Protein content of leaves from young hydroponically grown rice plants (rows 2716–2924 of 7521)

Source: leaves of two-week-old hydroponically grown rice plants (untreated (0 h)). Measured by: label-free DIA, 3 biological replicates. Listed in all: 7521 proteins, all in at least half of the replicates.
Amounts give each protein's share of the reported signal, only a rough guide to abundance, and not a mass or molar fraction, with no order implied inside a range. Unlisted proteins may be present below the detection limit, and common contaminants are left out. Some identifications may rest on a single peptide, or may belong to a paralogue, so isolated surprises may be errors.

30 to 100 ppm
Gene	Description
A8QXH7	Putative chaperonin 60 beta
AHP2	Histidine-containing phosphotransfer protein 2
APX3	Probable L-ascorbate peroxidase 3, peroxisomal
B1157F09.14	ABC transporter C family member 13
B1370C05.20	HECT-type E3 ubiquitin transferase
BGLU31	Beta-glucosidase 31
BSL1	Serine/threonine-protein phosphatase BSL1 homolog
BSL2	Serine/threonine-protein phosphatase BSL2 homolog
CBP20	Nuclear cap-binding protein subunit 2
CCS	Copper chaperone for superoxide dismutase, chloroplastic
CGT	UDP-glycosyltransferase CGT
CIN2	Beta-fructofuranosidase, insoluble isoenzyme 2
COPT5.1	Copper transporter 5.1
CYP74A2	Allene oxide synthase 2
eIF4E	Eukaryotic translation initiation factor 4E-1
ETFA	Electron transfer flavoprotein subunit alpha, mitochondrial
FAAH	Fatty acid amide hydrolase
HSP17.4	17.4 kDa class I heat shock protein
IRL4	Plant intracellular Ras-group-related LRR protein 4
LOC_Os11g05290	Expressed protein
LOC_Os12g18630	Expressed protein
MKK1	Mitogen-activated protein kinase kinase 1
OJ1136_A10.112	GMP synthase [glutamine-hydrolyzing]
OJ1308_D01.1	Enoyl reductase (ER) domain-containing protein
OJ1457_D07.109-1	Type 1 RNA helicase
Os01g0168300	Os01g0168300 protein
Os01g0173900	Os01g0173900 protein
Os01g0177200	Ubiquitin carboxyl-terminal hydrolase
Os01g0249200	Germin-like protein
Os01g0276500	Os01g0276500 protein
Os01g0351300	Exocyst complex component
Os01g0367300	Os01g0367300 protein
Os01g0606133	Os01g0606133 protein
Os01g0652600	Ketol-acid reductoisomerase
Os01g0661400	Ribosomal RNA-processing protein 40
Os01g0667600	GTP-binding protein Rab11b
Os01g0681200	Long-chain-fatty-acid--CoA ligase
Os01g0708600	Trafficking protein particle complex subunit
Os01g0770000	Os01g0770000 protein
Os01g0805800	DNA-directed RNA polymerase II 23K chain
Os01g0812900	Os01g0812900 protein
Os01g0851000	Fructokinase
Os01g0857700	Protein BUD31 homolog 1
Os01g0859200	Hydrolase
Os01g0883900	Os01g0883900 protein
Os01g0925200	Enoyl coenzyme A hydratase 1, peroxisomal
Os01g0952100	Germin-like protein 1-4
Os02g0109800	Kinesin light chain-like protein
Os02g0127700	Ribose-phosphate pyrophosphokinase 1, chloroplastic
Os02g0135600	Os02g0135600 protein
Os02g0141300	GHMP kinase-like protein
Os02g0194800	TBCC domain-containing protein 1
Os02g0226000	Os02g0226000 protein
Os02g0236200	non-specific serine/threonine protein kinase
Os02g0276400	Os02g0276400 protein
Os02g0282100	Os02g0282100 protein
Os02g0562300	Calmodulin-binding protein
Os02g0564400	Os02g0564400 protein
Os02g0610400	Os02g0610400 protein
Os02g0690200	Os02g0690200 protein
Os02g0707900	Ethylene-responsive protein-like
Os02g0714600	Ribose-phosphate pyrophosphokinase 4
Os02g0717400	Clustered mitochondria protein homolog
Os02g0717500	Os02g0717500 protein
Os02g0744700	Starch synthase, chloroplastic/amyloplastic
Os02g0760300	peptidylprolyl isomerase
Os02g0822200	Ubiquitin carboxyl-terminal hydrolase
Os03g0109700	Os03g0109700 protein
Os03g0128800	Os03g0128800 protein
Os03g0235000	Peroxidase
Os03g0268000	Serine/threonine-protein phosphatase PP1
Os03g0304550	Os03g0304550 protein
Os03g0323900	Os03g0323900 protein
Os03g0370400	Os03g0370400 protein
Os03g0734200	Os03g0734200 protein
Os03g0748500	NAD(P)H dehydrogenase (quinone)
Os03g0811500	Os03g0811500 protein
Os04g0447700	Os04g0447700 protein
Os04g0543200	OSJNBb0038F03.1 protein
Os04g0620700	Nucleolin 2
Os04g0644600	OSJNBa0033G05.17 protein
Os04g0661300	OSJNBa0015K02.19 protein
Os04g0662800	Os04g0662800 protein
Os04g0669500	Probable carboxylesterase Os04g0669500
Os04g0685200	Os04g0685200 protein
Os04g0685300	OSJNBa0088H09.15 protein
Os05g0122900	BLE1 protein
Os05g0150300	ATPase
Os05g0200100	Thioredoxin-like 2, chloroplastic
Os05g0460200	Os05g0460200 protein
Os05g0589600	Os05g0589600 protein
Os06g0112100	Os06g0112100 protein
Os06g0115400	Superoxide dismutase [Fe] 1, chloroplastic
Os06g0149900	Cysteine synthase
Os06g0160600	Os06g0160600 protein
Os06g0168500	Os06g0168500 protein
Os06g0360300	Os06g0360300 protein
Os06g0538200	Os06g0538200 protein
Os06g0591400	Os06g0591400 protein
Os06g0634300	Os06g0634300 protein
Os06g0691200	Os06g0691200 protein
Os06g0710700	Benzoyl coenzyme A, benzyl alcohol benzoyl transferase
Os07g0169600	Iron deficiency protein Ids3
Os07g0176400	Extensin-like protein
Os07g0186400	Os07g0186400 protein
Os07g0209600	Os07g0209600 protein
Os07g0555200	Eukaryotic translation initiation factor 4G
Os07g0558300	Os07g0558300 protein
Os07g0565600	Os07g0565600 protein
Os07g0607800	Acidic leucine-rich nuclear phosphoprotein 32-related protein 1
Os07g0679300	Alpha-galactosidase
Os08g0167500	Os08g0167500 protein
Os08g0288200	Probable adenylate kinase 5, chloroplastic
Os08g0383700	Os08g0383700 protein
Os08g0430700	Os08g0430700 protein
Os08g0542100	Os08g0542100 protein
Os08g0547800	Os08g0547800 protein
Os08g0559400	Peptidyl-prolyl cis-trans isomerase
Os09g0123100	Cnot10 protein
Os09g0123300	Nodulation receptor kinase-like protein
Os09g0127800	Coatomer subunit alpha-3
Os09g0471900	Os09g0471900 protein
Os09g0501200	Os09g0501200 protein
Os09g0538800	CLB1 protein
Os09g0540600	Os09g0540600 protein
Os10g0191300	Os10g0191300 protein
Os10g0321700	Os10g0321700 protein
Os10g0365300	Glutathione S-transferase
Os11g0102600	Os11g0102600 protein
Os11g0189600	Parkeol synthase
Os11g0491600	Os11g0491600 protein
Os11g0657100	Os11g0657100 protein
Os12g0168700	Os12g0168700 protein
Os12g0192500	Probable thiamine biosynthetic bifunctional enzyme, chloroplastic
Os12g0257600	Laccase
Os12g0528000	Os12g0528000 protein
OSJNBa0010C11.3	Transcription regulatory protein
OSJNBa0010D22.25	Paladin
OSJNBa0032G11.7	Os03g0843500 protein
OSJNBa0043A12.36	UBX domain-containing protein
OSJNBa0052F07.9	Os03g0800500 protein
OSJNBa0057L21.1	Os10g0567800 protein
OSJNBa0070C17.11	OSJNBa0070C17.11 protein
OSJNBb0018B10.16	UBX domain-containing protein
OSJNBb0024N19.9	Nitrate transporter, putative
OSJNBb0027B08.3	Coat protein complex II (COPII) component
OsJ_02672	Beta-adaptin-like protein
OsJ_05899	Protein CLP1 homolog
OsJ_05928	RRM domain-containing protein
OsJ_06127	Clu domain-containing protein
OsJ_06745	Fungal lipase-like domain-containing protein
OsJ_06941	C2 domain-containing protein
OsJ_07374	tyrosine--tRNA ligase
OsJ_08363	Anion-transporting ATPase-like domain-containing protein
OsJ_08959	ABC transporter domain-containing protein
OsJ_09285	Uncharacterized protein
OsJ_09330	Uncharacterized protein
OsJ_09503	EGF-like domain-containing protein
OsJ_10249	SH3 domain-containing protein
OsJ_13071	Peptidyl-prolyl cis-trans isomerase
OsJ_13620	Uncharacterized protein
OsJ_14314	NADP-dependent oxidoreductase domain-containing protein
OsJ_14829	DNA/RNA-binding protein Alba-like domain-containing protein
OsJ_17638	NmrA-like domain-containing protein
OsJ_18503	At4g15545-like C-terminal domain-containing protein
OsJ_18743	beta-glucosidase
OsJ_18847	Histone H4
OsJ_20585	demethylphylloquinone reductase
OsJ_21322	ACT domain-containing protein
OsJ_22612	Protein RER1
OsJ_22693	Zinc finger protein-like
OsJ_23192	valine--tRNA ligase
OsJ_23403	histidinol-phosphatase
OsJ_25028	U3 small nucleolar RNA-associated protein 18 homolog
OsJ_25451	Adenosine deaminase domain-containing protein
OsJ_25789	Non-lysosomal glucosylceramidase
OsJ_26532	Aldose reductase
OsJ_26776	PPIase cyclophilin-type domain-containing protein
OsJ_26867	Anaphase-promoting complex subunit 4-like WD40 domain-containing protein
OsJ_28182	Cytochrome P450
OsJ_28255	Protein-L-isoaspartate O-methyltransferase
OsJ_28543	HECT-type E3 ubiquitin transferase
OsJ_30293	Signal peptidase complex subunit 3
OsJ_30371	Nuclear pore complex protein GP210
OsJ_30818	Lecithin-cholesterol acyltransferase-like 1
OsJ_31442	phenylalanine--tRNA ligase
OsJ_31710	UBC core domain-containing protein
OsJ_31824	Carbohydrate kinase PfkB domain-containing protein
OsJ_32658	Ferritin
OsJ_35570	Protein kinase domain-containing protein
OVP5	H(+)-exporting diphosphatase
P0003E08.2-1	Os01g0663800 protein
P0047B07.116	Carboxypeptidase
P0415A04.28-1	Ethylene-induced esterase
P0478E02.13	Chloroplast nucleoid DNA-binding protein-like protein
P0490F09.29-1	Nucleoid DNA-binding protein cnd41, chloroplast
P0524E08.111	Metal-transporting P-type ATPase-like protein
P0547F09.20-1	Peroxidase
P0577B11.122	NADH dehydrogenase [ubiquinone] iron-sulfur protein 6, mitochondrial
PDF1A	Peptide deformylase 1A, chloroplastic
RIBA3	Probable monofunctional riboflavin biosynthesis protein RIBA 3, chloroplastic
rpl32	Large ribosomal subunit protein bL32c
RPN7	26S proteasome non-ATPase regulatory subunit 6
RSZP21	Serine/arginine-rich splicing factor RSZ21
SAPK7	Serine/threonine-protein kinase SAPK7
SSI2	Stearoyl-[acyl-carrier-protein] 9-desaturase 2, chloroplastic
USP	UDP-sugar pyrophosphorylase
VPS9A	Vacuolar protein sorting-associated protein 9A
ZEP	Zeaxanthin epoxidase, chloroplastic